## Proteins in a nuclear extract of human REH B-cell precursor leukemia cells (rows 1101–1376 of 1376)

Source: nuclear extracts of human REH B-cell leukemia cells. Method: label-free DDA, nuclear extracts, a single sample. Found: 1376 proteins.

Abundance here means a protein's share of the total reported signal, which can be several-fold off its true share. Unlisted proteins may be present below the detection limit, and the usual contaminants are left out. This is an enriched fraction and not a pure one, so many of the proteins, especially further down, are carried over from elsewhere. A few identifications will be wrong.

| Rank | Symbol | Description | Abundance (ppm) | Known location |
| --- | --- | --- | --- | --- |
| 1101 | NDUFB6 | NADH dehydrogenase [ubiquinone] 1 beta subcomplex subunit 6 | 24 | mitochondrion |
| 1102 | RPRD1A | Regulation of nuclear pre-mRNA domain-containing protein 1A | 24 | nucleus |
| 1103 | WWP2 | NEDD4-like E3 ubiquitin-protein ligase WWP2 | 24 | nucleus |
| 1104 | LRCH4 | Leucine-rich repeat and calponin homology domain-containing protein 4 | 24 | cell membrane |
| 1105 | POLR1B | DNA-directed RNA polymerase I subunit RPA2 | 24 | nucleus and nucleolus |
| 1106 | EXOSC6 | Exosome complex component MTR3 | 24 | cytoplasm and nucleus |
| 1107 | ERCC3 | General transcription and DNA repair factor IIH helicase/translocase subunit XPB | 23 | nucleus |
| 1108 | SUZ12 | Polycomb protein SUZ12 | 23 | nucleus |
| 1109 | PDLIM7 | PDZ and LIM domain protein 7 | 23 | cytoplasm and cytoskeleton |
| 1110 | MIDEAS | Mitotic deacetylase-associated SANT domain protein | 23 | nucleus |
| 1111 | PSMA6 | Proteasome subunit alpha type-6 | 23 | cytoplasm and nucleus |
| 1112 | BTK | Tyrosine-protein kinase BTK | 23 | cytoplasm and cell membrane |
| 1113 | LSM14B | Protein LSM14 homolog B | 23 | cytoplasm and cytoplasmic ribonucleoprotein granule |
| 1114 | PKM | Pyruvate kinase PKM | 23 | cytoplasm and nucleus |
| 1115 | NAP1L4 | Nucleosome assembly protein 1-like 4 | 23 | nucleus and cytoplasm |
| 1116 | RBM26 | RNA-binding protein 26 | 22 |  |
| 1117 | ZEB2 | Zinc finger E-box-binding homeobox 2 | 22 | nucleus and chromosome |
| 1118 | EED | Polycomb protein EED | 22 | nucleus and chromosome |
| 1119 | PNKP | Bifunctional polynucleotide phosphatase/kinase | 22 | nucleus and chromosome |
| 1120 | GTF2H4 | General transcription factor IIH subunit 4 | 22 | nucleus |
| 1121 | APTX | Aprataxin | 22 | nucleus and nucleoplasm |
| 1122 | VDAC3 | Non-selective voltage-gated ion channel VDAC3 | 21 | mitochondrion and membrane |
| 1123 | MSL1 | Male-specific lethal 1 homolog | 21 | nucleus and nucleoplasm |
| 1124 | ELOC | Elongin-C | 21 | nucleus |
| 1125 | RPL32 | Large ribosomal subunit protein eL32 | 21 | cytoplasm |
| 1126 | SPINDOC | Spindlin interactor and repressor of chromatin-binding protein | 21 | nucleus and chromosome |
| 1127 | BRCA1 | Breast cancer type 1 susceptibility protein | 21 | nucleus and chromosome |
| 1128 | MYLK | Myosin light chain kinase, smooth muscle | 21 | cytoplasm and cell projection |
| 1129 | PSRC1 | Proline/serine-rich coiled-coil protein 1 | 21 | cytoplasm and cytoskeleton |
| 1130 | PABPC4 | Polyadenylate-binding protein 4 | 20 | cytoplasm |
| 1131 | L3MBTL3 | Lethal(3)malignant brain tumor-like protein 3 | 20 | nucleus |
| 1132 | ARID4B | AT-rich interactive domain-containing protein 4B | 20 | nucleus and cytoplasm |
| 1133 | MED17 | Mediator of RNA polymerase II transcription subunit 17 | 20 | nucleus |
| 1134 | EIF4B | Eukaryotic translation initiation factor 4B | 20 |  |
| 1135 | ACTR6 | Actin-related protein 6 | 20 | cytoplasm and cytoskeleton |
| 1136 | NABP2 | SOSS complex subunit B1 | 20 | nucleus |
| 1137 | PDLIM1 | PDZ and LIM domain protein 1 | 20 | cytoplasm and cytoskeleton |
| 1138 | CHID1 | Chitinase domain-containing protein 1 | 20 | secreted and lysosome |
| 1139 | HPF1 | Histone PARylation factor 1 | 20 | chromosome and nucleus |
| 1140 | RRP8 | Ribosomal RNA-processing protein 8 | 20 | nucleus and nucleolus |
| 1141 | EXOSC1 | Exosome complex component CSL4 | 20 | nucleus and nucleolus |
| 1142 | STRN | Striatin | 20 | cytoplasm and membrane |
| 1143 | INTS5 | Integrator complex subunit 5 | 20 | nucleus and cytoplasm |
| 1144 | NIPBL | Nipped-B-like protein | 20 | nucleus and chromosome |
| 1145 | ZMYND8 | MYND-type zinc finger-containing chromatin reader ZMYND8 | 20 | nucleus and chromosome |
| 1146 | TADA3 | Transcriptional adapter 3 | 20 | nucleus |
| 1147 | DRG1 | Developmentally-regulated GTP-binding protein 1 | 19 | nucleus and cytoplasm |
| 1148 | LDHA | L-lactate dehydrogenase A chain | 19 | cytoplasm |
| 1149 | LRCH1 | Leucine-rich repeat and calponin homology domain-containing protein 1 | 19 | cytoplasm |
| 1150 | RBM7 | RNA-binding protein 7 | 19 | nucleus and nucleoplasm |
| 1151 | RYBP | RING1 and YY1-binding protein | 19 | nucleus and cytoplasm |
| 1152 | SLC25A11 | Mitochondrial 2-oxoglutarate/malate carrier protein | 19 | mitochondrion |
| 1153 | NOL7 | U3 small nucleolar RNA-associated protein NOL7 | 19 | nucleus and nucleolus |
| 1154 | EIF2AK2 | Interferon-induced, double-stranded RNA-activated protein kinase | 19 | cytoplasm and nucleus |
| 1155 | MKRN2 | E3 ubiquitin-protein ligase makorin-2 | 19 | cytoplasm and nucleus |
| 1156 | MCTS1/MCTS2 | Malignant T-cell-amplified sequence 1 | 19 | cytoplasm |
| 1157 | HMG20B | SWI/SNF-related matrix-associated actin-dependent regulator of chromatin subfamily E member 1-related | 19 | nucleus and chromosome |
| 1158 | UTP6 | U3 small nucleolar RNA-associated protein 6 homolog | 19 | nucleus and nucleolus |
| 1159 | IFI35 | Interferon-induced 35 kDa protein | 19 | cytoplasm and nucleus |
| 1160 | RANBP1 | Ran-specific GTPase-activating protein | 19 |  |
| 1161 | NDUFS8 | NADH dehydrogenase [ubiquinone] iron-sulfur protein 8, mitochondrial | 19 | mitochondrion |
| 1162 | CLP1 | Polyribonucleotide 5'-hydroxyl-kinase Clp1 | 18 | nucleus |
| 1163 | CASK | Peripheral plasma membrane protein CASK | 18 | nucleus and cytoplasm |
| 1164 | GPKOW | G-patch domain and KOW motifs-containing protein | 18 | nucleus |
| 1165 | ZBTB7A | Zinc finger and BTB domain-containing protein 7A | 18 | nucleus |
| 1166 | TSPYL1 | Testis-specific Y-encoded-like protein 1 | 18 | nucleus and nucleolus |
| 1167 | EXOSC9 | Exosome complex component RRP45 | 18 | cytoplasm and nucleus |
| 1168 | INTS7 | Integrator complex subunit 7 | 18 | nucleus and chromosome |
| 1169 | EPC1 | Enhancer of polycomb homolog 1 | 18 | nucleus and cytoplasm |
| 1170 | AATF | Protein AATF | 18 | nucleus and nucleolus |
| 1171 | RPP25L | Ribonuclease P protein subunit p25-like protein | 18 | nucleus |
| 1172 | SORBS2 | Sorbin and SH3 domain-containing protein 2 | 18 | cytoplasm and perinuclear region |
| 1173 | MORF4L2 | Mortality factor 4-like protein 2 | 18 | nucleus |
| 1174 | NKAP | NF-kappa-B-activating protein | 18 | nucleus |
| 1175 | ZMYM2 | Zinc finger MYM-type protein 2 | 17 | nucleus |
| 1176 | CDYL | Chromodomain Y-like protein | 17 | nucleus and chromosome |
| 1177 | SATB1/SATB2 | DNA-binding protein SATB1 | 17 | nucleus and pml body |
| 1178 | ARPC1A | Actin-related protein 2/3 complex subunit 1A | 17 | cytoplasm and cytoskeleton |
| 1179 | CALR | Calreticulin | 17 | endoplasmic reticulum and cytoplasm |
| 1180 | CSDE1 | Cold shock domain-containing protein E1 | 17 | cytoplasm and stress granule |
| 1181 | SMC5 | Structural maintenance of chromosomes protein 5 | 17 | nucleus and chromosome |
| 1182 | SCAF8 | SR-related and CTD-associated factor 8 | 17 | nucleus |
| 1183 | MED14 | Mediator of RNA polymerase II transcription subunit 14 | 17 | nucleus |
| 1184 | ZSCAN26 | Zinc finger and SCAN domain-containing protein 26 | 17 | nucleus |
| 1185 | MCM2 | DNA replication licensing factor MCM2 | 16 | nucleus and chromosome |
| 1186 | BACH2 | Transcription regulator protein BACH2 | 16 | cytoplasm and nucleus |
| 1187 | AFF4 | AF4/FMR2 family member 4 | 16 | nucleus and chromosome |
| 1188 | KAT7 | Histone acetyltransferase KAT7 | 16 | nucleus and chromosome |
| 1189 | MECP2 | Methyl-CpG-binding protein 2 | 16 | nucleus |
| 1190 | EEF1B2 | Elongation factor 1-beta | 16 |  |
| 1191 | RDX | Radixin | 16 | cell membrane and cytoplasm |
| 1192 | ZCRB1 | Zinc finger CCHC-type and RNA-binding motif-containing protein 1 | 16 | nucleus and nucleoplasm |
| 1193 | ATP6V1A | V-type proton ATPase catalytic subunit A | 16 | cytoplasm and cytosol |
| 1194 | ARHGDIB | Rho GDP-dissociation inhibitor 2 | 16 | cytoplasm and cytosol |
| 1195 | FSCN1 | Fascin | 16 | cytoplasm and cytosol |
| 1196 | BBX | HMG box transcription factor BBX | 16 | nucleus |
| 1197 | TERF1 | Telomeric repeat-binding factor 1 | 15 | nucleus and cytoplasm |
| 1198 | PIAS2/PIAS3/PIAS1 | E3 SUMO-protein ligase PIAS2 | 15 | nucleus and pml body |
| 1199 | LAMTOR1 | Ragulator complex protein LAMTOR1 | 15 | lysosome and late endosome membrane |
| 1200 | MLLT1 | Protein ENL | 15 | nucleus |
| 1201 | ORC5 | Origin recognition complex subunit 5 | 15 | nucleus and chromosome |
| 1202 | HMGXB4 | HMG domain-containing protein 4 | 15 | nucleus |
| 1203 | AIMP2 | Aminoacyl tRNA synthase complex-interacting multifunctional protein 2 | 15 | cytoplasm and cytosol |
| 1204 | ZCCHC17 | Zinc finger CCHC domain-containing protein 17 | 15 | nucleus and nucleolus |
| 1205 | C2orf49 | Ashwin | 14 | nucleus |
| 1206 | GALNT2 | Polypeptide N-acetylgalactosaminyltransferase 2 | 14 | Golgi and secreted |
| 1207 | ANP32B | Acidic leucine-rich nuclear phosphoprotein 32 family member B | 14 | nucleus and cytoplasm |
| 1208 | GOT2 | Aspartate aminotransferase, mitochondrial | 14 | mitochondrion and cell membrane |
| 1209 | RAB35 | Ras-related protein Rab-35 | 14 | cell membrane and membrane |
| 1210 | PRDX2 | Peroxiredoxin-2 | 14 | cytoplasm |
| 1211 | FTSJ3 | pre-rRNA 2'-O-ribose RNA methyltransferase FTSJ3 | 14 | nucleus and nucleolus |
| 1212 | PDCD6 | Programmed cell death protein 6 | 14 | endoplasmic reticulum and cytoplasmic vesicle |
| 1213 | IQGAP2 | Ras GTPase-activating-like protein IQGAP2 | 14 |  |
| 1214 | SRFBP1 | Serum response factor-binding protein 1 | 14 | cytoplasm and perinuclear region |
| 1215 | TMED9 | Transmembrane emp24 domain-containing protein 9 | 14 | endoplasmic reticulum and Golgi |
| 1216 | KIF23 | Kinesin-like protein KIF23 | 14 | nucleus and cytoplasm |
| 1217 | MBTD1 | MBT domain-containing protein 1 | 14 | nucleus and chromosome |
| 1218 | RBM34 | RNA-binding protein 34 | 14 | nucleus and nucleolus |
| 1219 | PSMA5 | Proteasome subunit alpha type-5 | 14 | cytoplasm and nucleus |
| 1220 | MED24 | Mediator of RNA polymerase II transcription subunit 24 | 14 | nucleus |
| 1221 | LARP7 | La-related protein 7 | 14 | nucleus and nucleoplasm |
| 1222 | CCDC12 | Coiled-coil domain-containing protein 12 | 14 |  |
| 1223 | EIF4E | Eukaryotic translation initiation factor 4E | 14 | cytoplasm and p-body |
| 1224 | CNOT1 | CCR4-NOT transcription complex subunit 1 | 14 | cytoplasm and p-body |
| 1225 | CSNK1G2/CSNK1G1/CSNK1G3 | Casein kinase I isoform gamma-2 | 14 | cytoplasm and cell cortex |
| 1226 | ESRRA/ESRRB | Steroid hormone receptor ERR1 | 13 | nucleus and cytoplasm |
| 1227 | STOML2 | Stomatin-like protein 2, mitochondrial | 13 | cell membrane and mitochondrion |
| 1228 | IGF2BP3 | Insulin-like growth factor 2 mRNA-binding protein 3 | 13 | nucleus and cytoplasm |
| 1229 | AKAP17A | A-kinase anchor protein 17A | 13 | nucleus |
| 1230 | SELENOH | Selenoprotein H | 13 |  |
| 1231 | CHCHD3 | MICOS complex subunit MIC19 | 13 | mitochondrion and cytoplasm |
| 1232 | DHX30 | ATP-dependent RNA helicase DHX30 | 13 | cytoplasm and mitochondrion |
| 1233 | GDI2 | Rab GDP dissociation inhibitor beta | 13 | cytoplasm and membrane |
| 1234 | MARS1 | Methionine--tRNA ligase, cytoplasmic | 13 | cytoplasm and cytosol |
| 1235 | EPRS1 | Bifunctional glutamate/proline--tRNA ligase | 13 | cytoplasm and cytosol |
| 1236 | URB2 | Unhealthy ribosome biogenesis protein 2 homolog | 13 | nucleus and nucleolus |
| 1237 | NFIX | Nuclear factor 1 X-type | 13 | nucleus |
| 1238 | RRP7A | Ribosomal RNA-processing protein 7 homolog A | 12 | nucleus and nucleolus |
| 1239 | IRF2BP2 | Interferon regulatory factor 2-binding protein 2 | 12 | cytoplasm and nucleus |
| 1240 | HSP90B1 | Endoplasmin | 12 | endoplasmic reticulum and sarcoplasmic reticulum lumen |
| 1241 | BRMS1 | Breast cancer metastasis-suppressor 1 | 12 | nucleus and cytoplasm |
| 1242 | NOC4L | Nucleolar complex protein 4 homolog | 12 | nucleus and nucleolus |
| 1243 | TAF5L | TAF5-like RNA polymerase II p300/CBP-associated factor-associated factor 65 kDa subunit 5L | 12 | nucleus |
| 1244 | NBN | Nibrin | 12 | nucleus and chromosome |
| 1245 | WDHD1 | WD repeat and HMG-box DNA-binding protein 1 | 12 | nucleus and nucleoplasm |
| 1246 | MED19 | Mediator of RNA polymerase II transcription subunit 19 | 12 | nucleus |
| 1247 | DHX37 | Probable ATP-dependent RNA helicase DHX37 | 12 | nucleus and nucleolus |
| 1248 | PPP1R9B | Neurabin-2 | 12 | cytoplasm and cytoskeleton |
| 1249 | MICU1 | Calcium uptake protein 1, mitochondrial | 12 | mitochondrion |
| 1250 | MTDH | Protein LYRIC | 12 | endoplasmic reticulum and nucleus |
| 1251 | EIF2A | Eukaryotic translation initiation factor 2A | 11 |  |
| 1252 | PCNP | PEST proteolytic signal-containing nuclear protein | 11 | nucleus |
| 1253 | PPIF | Peptidyl-prolyl cis-trans isomerase F, mitochondrial | 11 | mitochondrion |
| 1254 | TEFM | Transcription elongation factor, mitochondrial | 11 | mitochondrion |
| 1255 | AIFM1 | Apoptosis-inducing factor 1, mitochondrial | 11 | mitochondrion and cytoplasm |
| 1256 | ZMAT2 | Zinc finger matrin-type protein 2 | 11 | nucleus |
| 1257 | MBD2 | Methyl-CpG-binding domain protein 2 | 11 | nucleus and chromosome |
| 1258 | PPIL4 | Peptidyl-prolyl cis-trans isomerase-like 4 | 11 | nucleus |
| 1259 | DHX16 | Pre-mRNA-splicing factor ATP-dependent RNA helicase DHX16 | 11 | nucleus and nucleoplasm |
| 1260 | NACA | Nascent polypeptide-associated complex subunit alpha, muscle-specific form | 11 | cytoplasm and nucleus |
| 1261 | NDUFB11 | NADH dehydrogenase [ubiquinone] 1 beta subcomplex subunit 11, mitochondrial | 11 | mitochondrion |
| 1262 | UBE2D2 | Ubiquitin-conjugating enzyme E2 D2 | 11 |  |
| 1263 | ATP2A2 | Sarcoplasmic/endoplasmic reticulum calcium ATPase 2 | 11 | endoplasmic reticulum and sarcoplasmic reticulum membrane |
| 1264 | RARS1 | Arginine--tRNA ligase, cytoplasmic | 11 | cytoplasm and cytosol |
| 1265 | MRPS7 | Small ribosomal subunit protein uS7m | 10 | mitochondrion |
| 1266 | PKNOX1/PKNOX2 | Homeobox protein PKNOX1 | 10 | nucleus |
| 1267 | MAGT1 | Dolichyl-diphosphooligosaccharide--protein glycosyltransferase subunit MAGT1 | 10 | cell membrane and endoplasmic reticulum |
| 1268 | ABCF2 | ATP-binding cassette sub-family F member 2 | 10 |  |
| 1269 | TUBG1/TUBG2 | Tubulin gamma-1 chain | 10 | cytoplasm and cytoskeleton |
| 1270 | PYCR2 | Pyrroline-5-carboxylate reductase 2 | 10 | cytoplasm and mitochondrion |
| 1271 | EEF1E1 | Eukaryotic translation elongation factor 1 epsilon-1 | 10 | cytoplasm and cytosol |
| 1272 | EZH2 | Histone-lysine N-methyltransferase EZH2 | 10 | nucleus |
| 1273 | BSG | Basigin | 10 | melanosome and cell membrane |
| 1274 | HSPA4 | Heat shock 70 kDa protein 4 | 9.9 | cytoplasm |
| 1275 | PCMT1 | Protein-L-isoaspartate(D-aspartate) O-methyltransferase | 9.9 | cytoplasm and cytosol |
| 1276 | MRPS35 | Small ribosomal subunit protein mS35 | 9.8 | mitochondrion |
| 1277 | NUCKS1 | Nuclear ubiquitous casein and cyclin-dependent kinase substrate 1 | 9.8 | nucleus and chromosome |
| 1278 | PPAN | Suppressor of SWI4 1 homolog | 9.7 | nucleus and nucleolus |
| 1279 | NNT | NAD(P) transhydrogenase, mitochondrial | 9.7 | mitochondrion |
| 1280 | UBE2NL/UBE2N | Putative ubiquitin-conjugating enzyme E2 N-like | 9.7 |  |
| 1281 | FYB1 | FYN-binding protein 1 | 9.5 | cytoplasm and nucleus |
| 1282 | GMPS | GMP synthase [glutamine-hydrolyzing] | 9.5 | cytoplasm and cytosol |
| 1283 | RBM45 | RNA-binding protein 45 | 9.4 | cytoplasm and nucleus |
| 1284 | SUPT3H | Transcription initiation protein SPT3 homolog | 9.4 | nucleus |
| 1285 | MAP1LC3B/MAP1LC3B2 | Microtubule-associated protein 1 light chain 3 beta | 9.4 | cytoplasmic vesicle and autophagosome membrane |
| 1286 | TAF6L | TAF6-like RNA polymerase II p300/CBP-associated factor-associated factor 65 kDa subunit 6L | 9.3 | nucleus |
| 1287 | EXO1 | Exonuclease 1 | 9.2 | nucleus |
| 1288 | ELOB | Elongin-B | 9.1 | nucleus |
| 1289 | ACTN1 | Alpha-actinin-1 | 8.9 | cytoplasm and cytoskeleton |
| 1290 | POLRMT | DNA-directed RNA polymerase, mitochondrial | 8.9 | mitochondrion |
| 1291 | FBXO38 | F-box only protein 38 | 8.9 | cytoplasm and cytosol |
| 1292 | MED25/PTOV1 | Mediator of RNA polymerase II transcription subunit 25 | 8.8 | nucleus |
| 1293 | UTP3 | Something about silencing protein 10 | 8.8 | nucleus and nucleolus |
| 1294 | ARHGAP9 | Rho GTPase-activating protein 9 | 8.7 |  |
| 1295 | EIF3M | Eukaryotic translation initiation factor 3 subunit M | 8.6 | cytoplasm |
| 1296 | PRCC | Proline-rich protein PRCC | 8.6 | nucleus |
| 1297 | VRK3 | Serine/threonine-protein kinase VRK3 | 8.5 | nucleus and cytoplasm |
| 1298 | UQCRB | Cytochrome b-c1 complex subunit 7 | 8.5 | mitochondrion |
| 1299 | DTX1 | E3 ubiquitin-protein ligase DTX1 | 8.4 | cytoplasm and nucleus |
| 1300 | CAMK2G/CAMK2B/CAMK2A/… | Calcium/calmodulin-dependent protein kinase type II subunit gamma | 8.3 | sarcoplasmic reticulum membrane |
| 1301 | RAP2C/RAP2B/RAP2A | Ras-related protein Rap-2c | 8.3 | cytoplasm and recycling endosome membrane |
| 1302 | CBX4 | E3 SUMO-protein ligase CBX4 | 8.3 | nucleus |
| 1303 | ANP32A | Acidic leucine-rich nuclear phosphoprotein 32 family member A | 8.3 | nucleus and cytoplasm |
| 1304 | MED16 | Mediator of RNA polymerase II transcription subunit 16 | 8.2 | nucleus |
| 1305 | PSMB1 | Proteasome subunit beta type-1 | 8.1 | cytoplasm and nucleus |
| 1306 | TUBB4B | Tubulin beta-4B chain | 8 | cytoplasm and cytoskeleton |
| 1307 | NDUFA5 | NADH dehydrogenase [ubiquinone] 1 alpha subcomplex subunit 5 | 7.9 | mitochondrion |
| 1308 | ISG20L2 | Interferon-stimulated 20 kDa exonuclease-like 2 | 7.9 | nucleus and nucleolus |
| 1309 | FAM133B/FAM133A | Protein FAM133B | 7.8 |  |
| 1310 | UCHL5 | Ubiquitin carboxyl-terminal hydrolase isozyme L5 | 7.8 | cytoplasm and nucleus |
| 1311 | RRP15 | RRP15-like protein | 7.8 |  |
| 1312 | FXR2 | RNA-binding protein FXR2 | 7.7 | cytoplasm and cytoplasmic ribonucleoprotein granule |
| 1313 | ATP5F1D | ATP synthase F(1) complex subunit delta, mitochondrial | 7.7 | mitochondrion |
| 1314 | MTCH2 | Mitochondrial carrier homolog 2 | 7.7 | mitochondrion |
| 1315 | SEPHS1 | Selenide, water dikinase 1 | 7.6 | cell membrane and nucleus |
| 1316 | GTF2H1 | General transcription factor IIH subunit 1 | 7.6 | nucleus |
| 1317 | TRMT10C | tRNA methyltransferase 10 homolog C | 7.5 | mitochondrion |
| 1318 | SLC25A13 | Electrogenic aspartate/glutamate antiporter SLC25A13, mitochondrial | 7.5 | mitochondrion |
| 1319 | IARS1 | Isoleucine--tRNA ligase, cytoplasmic | 7.4 | cytoplasm and cytosol |
| 1320 | STT3A | Dolichyl-diphosphooligosaccharide--protein glycosyltransferase subunit STT3A | 7.4 | endoplasmic reticulum |
| 1321 | UBAP2L | Ubiquitin-associated protein 2-like | 7.3 | nucleus and chromosome |
| 1322 | INTS6 | Integrator complex subunit 6 | 7.2 | nucleus and chromosome |
| 1323 | COIL | Coilin | 7.2 | nucleus and cajal body |
| 1324 | PCGF1 | Polycomb group RING finger protein 1 | 7.2 | nucleus |
| 1325 | CANX | Calnexin | 7.1 | endoplasmic reticulum and mitochondrion |
| 1326 | DLD | Dihydrolipoyl dehydrogenase, mitochondrial | 7.1 | mitochondrion and nucleus |
| 1327 | SGF29 | SAGA-associated factor 29 | 7.1 | nucleus |
| 1328 | RAB6A/RAB6B | Ras-related protein Rab-6A | 7 | Golgi and cytoplasmic vesicle |
| 1329 | IDH2 | Isocitrate dehydrogenase [NADP], mitochondrial | 7 | mitochondrion |
| 1330 | PHF21A | PHD finger protein 21A | 7 | nucleus |
| 1331 | SDAD1 | Protein SDA1 homolog | 6.9 | nucleus and nucleolus |
| 1332 | MDN1 | Midasin | 6.7 | nucleus and nucleolus |
| 1333 | MSL2 | E3 ubiquitin-protein ligase MSL2 | 6.6 | nucleus and chromosome |
| 1334 | ZNF22 | Zinc finger protein 22 | 6.5 | nucleus |
| 1335 | NOP16 | Nucleolar protein 16 | 6.4 | nucleus and nucleolus |
| 1336 | PDIA6 | Protein disulfide-isomerase A6 | 6.3 | endoplasmic reticulum and cell membrane |
| 1337 | RAD18 | E3 ubiquitin-protein ligase RAD18 | 6.1 | nucleus and cytoplasm |
| 1338 | IPO5 | Importin-5 | 6 | cytoplasm and nucleus |
| 1339 | EPB41 | Protein 4.1 | 5.8 | cytoplasm and cytoskeleton |
| 1340 | FANCD2 | Fanconi anemia group D2 protein | 5.7 | nucleus |
| 1341 | PSMA4 | Proteasome subunit alpha type-4 | 5.7 | cytoplasm and nucleus |
| 1342 | ST13/ST13P5/ST13P4 | Hsc70-interacting protein | 5.6 | cytoplasm |
| 1343 | HMG20A | High mobility group protein 20A | 5.6 | nucleus |
| 1344 | SPOUT1 | 28S rRNA (uridine-N(3))-methyltransferase | 5.6 | cytoplasm and cytoskeleton |
| 1345 | MLEC | Malectin | 5.3 | endoplasmic reticulum |
| 1346 | CACYBP | Calcyclin-binding protein | 5.3 | nucleus and cytoplasm |
| 1347 | PTBP2 | Polypyrimidine tract-binding protein 2 | 5.1 | nucleus |
| 1348 | CDC20 | Cell division cycle protein 20 homolog | 4.8 | cytoplasm and cytoskeleton |
| 1349 | ZC3H15 | Zinc finger CCCH domain-containing protein 15 | 4.8 | cytoplasm and nucleus |
| 1350 | PHGDH | D-3-phosphoglycerate dehydrogenase | 4.8 |  |
| 1351 | MEPCE | 7SK snRNA methylphosphate capping enzyme | 4.6 | nucleus |
| 1352 | ADD1 | Alpha-adducin | 4.6 | cytoplasm and cytoskeleton |
| 1353 | RSRC1 | Serine/Arginine-related protein 53 | 4.5 | nucleus and cytoplasm |
| 1354 | TECR | Very-long-chain enoyl-CoA reductase | 4.5 | endoplasmic reticulum |
| 1355 | MRPS34 | Small ribosomal subunit protein mS34 | 4.4 | mitochondrion |
| 1356 | PSMD7 | 26S proteasome non-ATPase regulatory subunit 7 | 4.1 |  |
| 1357 | SRP68 | Signal recognition particle subunit SRP68 | 4.1 | cytoplasm and nucleus |
| 1358 | ELOA | Elongin-A | 4 | nucleus |
| 1359 | AKAP1 | A-kinase anchor protein 1, mitochondrial | 3.9 | mitochondrion |
| 1360 | BTF3 | Transcription factor BTF3 | 3.9 | cytoplasm and nucleus |
| 1361 | ZNF598 | E3 ubiquitin-protein ligase ZNF598 | 3.8 | cytoplasm and cytosol |
| 1362 | PSMA2 | Proteasome subunit alpha type-2 | 3.6 | cytoplasm and nucleus |
| 1363 | APOO | MICOS complex subunit MIC26 | 3.6 | mitochondrion and secreted |
| 1364 | NAF1 | H/ACA ribonucleoprotein complex non-core subunit NAF1 | 3.4 | cytoplasm and nucleus |
| 1365 | RIF1 | Telomere-associated protein RIF1 | 3.3 | nucleus and chromosome |
| 1366 | PSME2 | Proteasome activator complex subunit 2 | 3.3 |  |
| 1367 | CCT4 | T-complex protein 1 subunit delta | 3.2 | cytoplasm and melanosome |
| 1368 | EIF4G2 | Eukaryotic translation initiation factor 4 gamma 2 | 3.2 |  |
| 1369 | LARP1 | La-related protein 1 | 3.1 | cytoplasm and cytoplasmic granule |
| 1370 | BMS1 | Ribosome biogenesis protein BMS1 homolog | 3.1 | nucleus and nucleolus |
| 1371 | ATP6V1B2 | V-type proton ATPase subunit B, brain isoform | 2.9 | apical cell membrane and melanosome |
| 1372 | OLA1 | Obg-like ATPase 1 | 2.8 | cytoplasm and nucleus |
| 1373 | FAF2 | FAS-associated factor 2 | 2.6 | cytoplasm and lipid droplet |
| 1374 | STT3B | Dolichyl-diphosphooligosaccharide--protein glycosyltransferase subunit STT3B | 2.3 | endoplasmic reticulum |
| 1375 | CCT5 | T-complex protein 1 subunit epsilon | 2.1 | cytoplasm and cytoskeleton |
| 1376 | DDX56 | Probable ATP-dependent RNA helicase DDX56 | 1.6 | nucleus and nucleolus |